**Mitochondrial proteome of mouse (Mus musculus) heart in the fed state [1-145 of 580]**

Mitochondria were isolated from the hearts of fed mice and analysed by label-free LC-MS/MS. Each protein's signal is expressed as a share of the summed signal of all proteins annotated as mitochondrial. This describes the make-up of heart mitochondria independently of their overall abundance in the tissue.

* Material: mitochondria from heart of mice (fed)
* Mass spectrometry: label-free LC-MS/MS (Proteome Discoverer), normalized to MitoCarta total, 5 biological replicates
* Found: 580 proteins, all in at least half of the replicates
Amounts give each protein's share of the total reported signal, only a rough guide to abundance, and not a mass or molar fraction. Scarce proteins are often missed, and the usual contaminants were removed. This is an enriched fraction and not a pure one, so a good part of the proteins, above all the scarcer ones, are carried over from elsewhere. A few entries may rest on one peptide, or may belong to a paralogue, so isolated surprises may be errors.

Atp5f1a (ATP synthase F(1) complex subunit alpha, mitochondrial): 6.5%, annotated in: mitochondrion and cell membrane; Atp5f1b (ATP synthase F(1) complex catalytic subunit beta, mitochondrial): 6.1%, annotated in: mitochondrion; Aco2 (Aconitate hydratase, mitochondrial): 3.6%, annotated in: mitochondrion; Mdh2 (Malate dehydrogenase, mitochondrial): 3.4%, annotated in: mitochondrion; Slc25a4 (ADP/ATP translocase 1): 3%, annotated in: mitochondrion and membrane; Hadha (Trifunctional enzyme subunit alpha, mitochondrial): 2.9%, annotated in: mitochondrion; Idh2 (Isocitrate dehydrogenase [NADP], mitochondrial): 2.8%, annotated in: mitochondrion; Acaa2 (3-ketoacyl-CoA thiolase, mitochondrial): 2.2%, annotated in: mitochondrion; Hadhb (Trifunctional enzyme subunit beta, mitochondrial): 2.2%, annotated in: mitochondrion and endoplasmic reticulum; Got2 (Aspartate aminotransferase, mitochondrial): 2%, annotated in: mitochondrion and cell membrane; Nnt (NAD(P) transhydrogenase, mitochondrial): 1.8%, annotated in: mitochondrion; Ckmt2 (Creatine kinase S-type, mitochondrial): 1.5%, annotated in: mitochondrion; Etfa (Electron transfer flavoprotein subunit alpha, mitochondrial): 1.4%, annotated in: mitochondrion; Uqcrc2 (Cytochrome b-c1 complex subunit 2, mitochondrial): 1.3%, annotated in: mitochondrion.
Cs (Citrate synthase, mitochondrial): 1.3%, annotated in: mitochondrion; Atp5po (ATP synthase peripheral stalk subunit OSCP, mitochondrial): 1.3%, annotated in: mitochondrion; Uqcrc1 (Cytochrome b-c1 complex subunit 1, mitochondrial): 1.3%, annotated in: mitochondrion; Sdha (Succinate dehydrogenase [ubiquinone] flavoprotein subunit, mitochondrial): 1.2%, annotated in: mitochondrion; Acadvl (Very long-chain specific acyl-CoA dehydrogenase, mitochondrial): 1.2%, annotated in: mitochondrion; Cox5a (Cytochrome c oxidase subunit 5A, mitochondrial): 1.2%, annotated in: mitochondrion; Etfb (Electron transfer flavoprotein subunit beta): 1.1%, annotated in: mitochondrion; Acadm (Medium-chain specific acyl-CoA dehydrogenase, mitochondrial): 1.1%, annotated in: mitochondrion; Ndufs1 (NADH-ubiquinone oxidoreductase 75 kDa subunit, mitochondrial): 1.1%, annotated in: mitochondrion; Ogdh (2-oxoglutarate dehydrogenase complex component E1): 1.1%, annotated in: mitochondrion and nucleus; Acadl (Long-chain specific acyl-CoA dehydrogenase, mitochondrial): 1.1%, annotated in: mitochondrion; Hspd1 (60 kDa heat shock protein, mitochondrial): 0.97%, annotated in: mitochondrion; Cox4i1 (Cytochrome c oxidase subunit 4 isoform 1, mitochondrial): 0.96%, annotated in: mitochondrion; Pdha1 (Pyruvate dehydrogenase E1 component subunit alpha, somatic form, mitochondrial): 0.95%, annotated in: mitochondrion.
Acat1 (Acetyl-CoA acetyltransferase, mitochondrial): 0.86%, annotated in: mitochondrion; Atp5pd (ATP synthase peripheral stalk subunit d, mitochondrial): 0.85%, annotated in: mitochondrion; Atp5f1c (ATP synthase F(1) complex subunit gamma, mitochondrial): 0.85%, annotated in: mitochondrion; Hadh (Hydroxyacyl-coenzyme A dehydrogenase, mitochondrial): 0.77%, annotated in: mitochondrion and nucleus; Cox5b (Cytochrome c oxidase subunit 5B, mitochondrial): 0.77%, annotated in: mitochondrion; Sucla2 (Succinate--CoA ligase [ADP-forming] subunit beta, mitochondrial): 0.77%, annotated in: mitochondrion; Etfdh (Electron transfer flavoprotein-ubiquinone oxidoreductase, mitochondrial): 0.76%, annotated in: mitochondrion; Idh3a (Isocitrate dehydrogenase [NAD] subunit alpha, mitochondrial): 0.74%, annotated in: mitochondrion; Pdhb (Pyruvate dehydrogenase E1 component subunit beta, mitochondrial): 0.74%, annotated in: mitochondrion; Cycs (Cytochrome c, somatic): 0.7%, annotated in: mitochondrion; Dlat (Dihydrolipoyllysine-residue acetyltransferase component of pyruvate dehydrogenase complex, mitochondrial): 0.68%, annotated in: mitochondrion; Dld (Dihydrolipoyl dehydrogenase, mitochondrial): 0.66%, annotated in: mitochondrion and nucleus; Vdac1 (Non-selective voltage-gated ion channel VDAC1): 0.63%, annotated in: mitochondrion and cell membrane; Mtco2 (Cytochrome c oxidase subunit 2): 0.61%, annotated in: mitochondrion.
Fh (Fumarate hydratase, mitochondrial): 0.6%, annotated in: mitochondrion and cytoplasm; Sdhb (Succinate dehydrogenase [ubiquinone] iron-sulfur subunit, mitochondrial): 0.58%, annotated in: mitochondrion; Cox6b1 (Cytochrome c oxidase subunit 6B1): 0.58%, annotated in: mitochondrion; Immt (MICOS complex subunit Mic60): 0.55%, annotated in: mitochondrion; Hspa9 (Stress-70 protein, mitochondrial): 0.54%, annotated in: mitochondrion and nucleus; Atp5pb (ATP synthase peripheral stalk subunit b, mitochondrial): 0.53%, annotated in: mitochondrion; Uqcrfs1 (Cytochrome b-c1 complex subunit Rieske, mitochondrial): 0.53%, annotated in: mitochondrion; Slc25a3 (Solute carrier family 25 member 3): 0.52%, annotated in: mitochondrion; Slc25a5 (ADP/ATP translocase 2): 0.52%, annotated in: mitochondrion and membrane; Cox6c (Cytochrome c oxidase subunit 6C): 0.51%, annotated in: mitochondrion; Ndufv1 (NADH dehydrogenase [ubiquinone] flavoprotein 1, mitochondrial): 0.5%, annotated in: mitochondrion; Echs1 (Enoyl-CoA hydratase, mitochondrial): 0.49%, annotated in: mitochondrion; Decr1 (2,4-dienoyl-CoA reductase [(3E)-enoyl-CoA-producing], mitochondrial): 0.46%, annotated in: mitochondrion; Oxct1 (Succinyl-CoA:3-ketoacid coenzyme A transferase 1, mitochondrial): 0.44%, annotated in: mitochondrion.
Ivd (Isovaleryl-CoA dehydrogenase, mitochondrial): 0.42%, annotated in: mitochondrion; Cyc1 (Cytochrome c1, heme protein, mitochondrial): 0.42%, annotated in: mitochondrion; Uqcrb (Cytochrome b-c1 complex subunit 7): 0.41%, annotated in: mitochondrion; Gatd3 (Glutamine amidotransferase-like class 1 domain-containing protein 3, mitochondrial): 0.41%, annotated in: mitochondrion; Atp5me (ATP synthase F(0) complex subunit e, mitochondrial): 0.38%, annotated in: mitochondrion; Atp5f1d (ATP synthase F(1) complex subunit delta, mitochondrial): 0.38%, annotated in: mitochondrion; Suclg1 (Succinate--CoA ligase [ADP/GDP-forming] subunit alpha, mitochondrial): 0.37%, annotated in: mitochondrion; Acsl1 (Long-chain-fatty-acid--CoA ligase 1): 0.37%, annotated in: mitochondrion and peroxisome; Sod2 (Superoxide dismutase [Mn], mitochondrial): 0.37%, annotated in: mitochondrion; Tufm (Elongation factor Tu, mitochondrial): 0.36%, annotated in: mitochondrion; Eci1 (Enoyl-CoA delta isomerase 1, mitochondrial): 0.35%, annotated in: mitochondrion; Ech1 (Delta(3,5)-Delta(2,4)-dienoyl-CoA isomerase, mitochondrial): 0.34%, annotated in: mitochondrion and peroxisome; Dlst (Dihydrolipoyllysine-residue succinyltransferase component of 2-oxoglutarate dehydrogenase complex, mitochondrial): 0.33%, annotated in: mitochondrion and nucleus; Atp5pf (ATP synthase peripheral stalk subunit F6, mitochondrial): 0.33%, annotated in: mitochondrion.
Ndufa4 (Cytochrome c oxidase subunit NDUFA4): 0.32%, annotated in: mitochondrion; Ndufs2 (NADH dehydrogenase [ubiquinone] iron-sulfur protein 2, mitochondrial): 0.32%, annotated in: mitochondrion; Aldh6a1 (Methylmalonate-semialdehyde/malonate-semialdehyde dehydrogenase [acylating], mitochondrial): 0.32%, annotated in: mitochondrion; Cpt2 (Carnitine O-palmitoyltransferase 2, mitochondrial): 0.32%, annotated in: mitochondrion; Acads (Short-chain specific acyl-CoA dehydrogenase, mitochondrial): 0.31%, annotated in: mitochondrion; Idh3g (Isocitrate dehydrogenase [NAD] subunit gamma 1, mitochondrial): 0.31%, annotated in: mitochondrion; Atp5f1e (ATP synthase F(1) complex subunit epsilon, mitochondrial): 0.31%, annotated in: mitochondrion; Ndufa8 (NADH dehydrogenase [ubiquinone] 1 alpha subcomplex subunit 8): 0.3%, annotated in: mitochondrion; Uqcrq (Cytochrome b-c1 complex subunit 8): 0.29%, annotated in: mitochondrion; Ndufa9 (NADH dehydrogenase [ubiquinone] 1 alpha subcomplex subunit 9, mitochondrial): 0.29%, annotated in: mitochondrion; Atp5mg (ATP synthase F(0) complex subunit g, mitochondrial): 0.29%, annotated in: mitochondrion; Prdx5 (Peroxiredoxin-5, mitochondrial): 0.27%, annotated in: mitochondrion and cytoplasm; Acot13 (Acyl-coenzyme A thioesterase 13): 0.27%, annotated in: cytoplasm and cytosol; Uqcrh (Cytochrome b-c1 complex subunit 6, mitochondrial): 0.26%, annotated in: mitochondrion.
Ndufa6 (NADH dehydrogenase [ubiquinone] 1 alpha subcomplex subunit 6): 0.26%, annotated in: mitochondrion; Prdx3 (Thioredoxin-dependent peroxide reductase, mitochondrial): 0.25%, annotated in: mitochondrion and cytoplasm; Ndufa10 (NADH dehydrogenase [ubiquinone] 1 alpha subcomplex subunit 10, mitochondrial): 0.24%, annotated in: mitochondrion; Ndufs3 (NADH dehydrogenase [ubiquinone] iron-sulfur protein 3, mitochondrial): 0.24%, annotated in: mitochondrion; Ndufa13 (NADH dehydrogenase [ubiquinone] 1 alpha subcomplex subunit 13): 0.24%, annotated in: mitochondrion and nucleus; Cox7a1 (Cytochrome c oxidase subunit 7A1, mitochondrial): 0.23%, annotated in: mitochondrion; Hspe1 (10 kDa heat shock protein, mitochondrial): 0.23%, annotated in: mitochondrion; Ndufb10 (NADH dehydrogenase [ubiquinone] 1 beta subcomplex subunit 10): 0.23%, annotated in: mitochondrion; Phb2 (Prohibitin-2): 0.22%, annotated in: mitochondrion and cytoplasm; Crat (Carnitine O-acetyltransferase): 0.22%, annotated in: endoplasmic reticulum and peroxisome; Atp5mf (ATP synthase F(0) complex subunit f, mitochondrial): 0.22%, annotated in: mitochondrion; Slc25a11 (Mitochondrial 2-oxoglutarate/malate carrier protein): 0.22%, annotated in: mitochondrion; Ppif (Peptidyl-prolyl cis-trans isomerase F, mitochondrial): 0.21%, annotated in: mitochondrion; Phb1 (Prohibitin 1): 0.21%, annotated in: mitochondrion and nucleus.
Mcee (Methylmalonyl-CoA epimerase, mitochondrial): 0.21%, annotated in: mitochondrion; Cpt1b (Carnitine O-palmitoyltransferase 1, muscle isoform): 0.21%, annotated in: mitochondrion; Ndufv2 (NADH dehydrogenase [ubiquinone] flavoprotein 2, mitochondrial): 0.2%, annotated in: mitochondrion; Ndufa7 (NADH dehydrogenase [ubiquinone] 1 alpha subcomplex subunit 7): 0.2%, annotated in: mitochondrion; Aldh2 (Aldehyde dehydrogenase, mitochondrial): 0.19%, annotated in: mitochondrion; Ndufs5 (NADH dehydrogenase [ubiquinone] iron-sulfur protein 5): 0.19%, annotated in: mitochondrion; Ndufa2 (NADH dehydrogenase [ubiquinone] 1 alpha subcomplex subunit 2): 0.19%, annotated in: mitochondrion; Ndufa5 (NADH dehydrogenase [ubiquinone] 1 alpha subcomplex subunit 5): 0.19%, annotated in: mitochondrion; Vdac2 (Non-selective voltage-gated ion channel VDAC2): 0.18%, annotated in: mitochondrion and membrane; Coq9 (Ubiquinone biosynthesis protein COQ9, mitochondrial): 0.18%, annotated in: mitochondrion; Ndufa12 (NADH dehydrogenase [ubiquinone] 1 alpha subcomplex subunit 12): 0.17%, annotated in: mitochondrion; Ndufs6 (NADH dehydrogenase [ubiquinone] iron-sulfur protein 6, mitochondrial): 0.17%, annotated in: mitochondrion; Vwa8 (von Willebrand factor A domain-containing protein 8): 0.17%, annotated in: mitochondrion; Mtatp8 (ATP synthase F(0) complex subunit 8): 0.16%, annotated in: mitochondrion.
Ndufs8 (NADH dehydrogenase [ubiquinone] iron-sulfur protein 8, mitochondrial): 0.16%, annotated in: mitochondrion; Acot2 (Acyl-coenzyme A thioesterase 2, mitochondrial): 0.16%, annotated in: mitochondrion; Pcca (Propionyl-CoA carboxylase alpha chain, mitochondrial): 0.16%, annotated in: mitochondrion; Slc25a12 (Electrogenic aspartate/glutamate antiporter SLC25A12, mitochondrial): 0.15%, annotated in: mitochondrion; Lrpprc (Leucine-rich PPR motif-containing protein, mitochondrial): 0.15%, annotated in: mitochondrion and nucleus; Ndufb9 (NADH dehydrogenase [ubiquinone] 1 beta subcomplex subunit 9): 0.15%, annotated in: mitochondrion; Ndufb4 (NADH dehydrogenase [ubiquinone] 1 beta subcomplex subunit 4): 0.15%, annotated in: mitochondrion; Acss1 (Acetyl-coenzyme A synthetase 2-like, mitochondrial): 0.15%, annotated in: mitochondrion; Chchd3 (MICOS complex subunit Mic19): 0.14%, annotated in: mitochondrion and cytoplasm; Ndufb5 (NADH dehydrogenase [ubiquinone] 1 beta subcomplex subunit 5, mitochondrial): 0.13%, annotated in: mitochondrion; Mccc1 (Methylcrotonoyl-CoA carboxylase subunit alpha, mitochondrial): 0.13%, annotated in: mitochondrion; Hsd17b10 (3-hydroxyacyl-CoA dehydrogenase type-2): 0.13%, annotated in: mitochondrion; Ndufs7 (NADH dehydrogenase [ubiquinone] iron-sulfur protein 7, mitochondrial): 0.12%, annotated in: mitochondrion; Hibch (3-hydroxyisobutyryl-CoA hydrolase, mitochondrial): 0.12%, annotated in: mitochondrion.
Aifm1 (Apoptosis-inducing factor 1, mitochondrial): 0.12%, annotated in: mitochondrion and cytoplasm; Aldh4a1 (Delta-1-pyrroline-5-carboxylate dehydrogenase, mitochondrial): 0.12%, annotated in: mitochondrion; Coq8a (Atypical kinase COQ8A, mitochondrial): 0.12%, annotated in: mitochondrion; Dhrs4 (Dehydrogenase/reductase SDR family member 4): 0.11%, annotated in: peroxisome; Pdhx (Pyruvate dehydrogenase protein X component, mitochondrial): 0.11%, annotated in: mitochondrion; Ndufs4 (NADH dehydrogenase [ubiquinone] iron-sulfur protein 4, mitochondrial): 0.11%, annotated in: mitochondrion; Vdac3 (Non-selective voltage-gated ion channel VDAC3): 0.11%, annotated in: mitochondrion and membrane; Glud1 (Glutamate dehydrogenase 1, mitochondrial): 0.1%, annotated in: mitochondrion and endoplasmic reticulum; Bcat2 (Branched-chain-amino-acid aminotransferase, mitochondrial): 0.1%, annotated in: mitochondrion; Fdx1 (Adrenodoxin, mitochondrial): 0.1%, annotated in: mitochondrion; Ndufb8 (NADH dehydrogenase [ubiquinone] 1 beta subcomplex subunit 8, mitochondrial): 0.099%, annotated in: mitochondrion; Uqcr10 (Cytochrome b-c1 complex subunit 9): 0.098%, annotated in: mitochondrion; Cox6a2 (Cytochrome c oxidase subunit 6A2, mitochondrial): 0.097%, annotated in: mitochondrion; Rmdn1 (Regulator of microtubule dynamics protein 1): 0.096%, annotated in: cytoplasm and cytoskeleton.
Hsdl2 (Hydroxysteroid dehydrogenase-like protein 2): 0.096%, annotated in: peroxisome and mitochondrion; Lonp1 (Lon protease homolog, mitochondrial): 0.093%, annotated in: mitochondrion; Pccb (Propionyl-CoA carboxylase beta chain, mitochondrial): 0.092%, annotated in: mitochondrion; Mccc2 (Methylcrotonoyl-CoA carboxylase beta chain, mitochondrial): 0.091%, annotated in: mitochondrion; Atp5mk (ATP synthase F(0) complex subunit k, mitochondrial): 0.088%, annotated in: mitochondrion.

Beta-oxidation enzymes are prominent alongside ATP synthase and the TCA cycle. They include both subunits of the trifunctional enzyme, the thiolase Acaa2 and the very-long, medium and long-chain acyl-CoA dehydrogenases, which fits the heart's reliance on fatty acid fuel. NAD(P) transhydrogenase (Nnt) and NADP-dependent isocitrate dehydrogenase (Idh2) are also high, both sources of mitochondrial NADPH.